## yokE, SPbeta prophage-derived uncharacterized protein YokE in Bacillus subtilis

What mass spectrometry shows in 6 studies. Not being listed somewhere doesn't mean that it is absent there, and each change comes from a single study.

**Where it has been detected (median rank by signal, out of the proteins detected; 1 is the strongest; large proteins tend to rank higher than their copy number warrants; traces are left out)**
• cultured cells [no. 790 of 1600 (5 studies, 590 to 1300)]
• pellicle biofilm [no. 1400 of 2500 (1 study)]

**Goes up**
• 60 min at 54 °C vs before heat shock, wild type — Bacillus subtilis cultures grown in LB medium at 37 °C — 3.5-fold (n=3)

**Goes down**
• ymcA deletion vs wild type, late exponential phase — Bacillus subtilis 168 cells grown in LB — 2.4-fold (n=4)